**RHTO_01501, Ubiquitin-activating enzyme E1-like, Rhodotorula toruloides**

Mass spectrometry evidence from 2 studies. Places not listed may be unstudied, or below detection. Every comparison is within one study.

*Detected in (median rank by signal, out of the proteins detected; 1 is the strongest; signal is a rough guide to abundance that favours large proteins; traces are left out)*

cultured cells  #1100 of 3000 (2 studies, 1100 to 1200)

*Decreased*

120 h stationary phase vs 48 h exponential phase [Rhodotorula toruloides cells grown on xylose in batch bioreactors]: 2.1-fold (n=3)
168 h late stationary phase vs 48 h exponential phase [Rhodotorula toruloides cells grown on xylose in batch bioreactors]: 1.9-fold (n=3)